## Voltage-gated purine nucleotide uniporter SLC17A9 (Slc17a9), Mus musculus [Q8VCL5]

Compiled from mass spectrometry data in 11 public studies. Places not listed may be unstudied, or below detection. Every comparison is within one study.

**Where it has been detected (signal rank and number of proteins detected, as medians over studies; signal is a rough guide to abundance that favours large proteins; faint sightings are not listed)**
- colon epithelium (Mus musculus with Citrobacter rodentium)  rank 2800 of 6300 (1 study)
- colon  rank 3800 of 9400 (2 studies, 2500 to 5000)
- intestinal epithelial cells  rank 3600 of 7300 (1 study)
- colon epithelial cells  rank 3700 of 5800 (2 studies, 2600 to 4800)
- pancreas  rank 4500 of 7400 (2 studies, 4400 to 4700)

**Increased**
- EpCAM+ colonic epithelial cells sorted from distal colon of C57BL/6 mice | CRM12 C. rodentium-attached cells (6 dpi) vs uninfected | 1.3-fold (n=3)

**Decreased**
- liver of male C57BL/6 mice | NPLC0393 vs no NPLC0393, both with CCl4 | 1.7-fold (n=3)
- proximal colon of mice | treated vs untreated | 1.5-fold (n=8)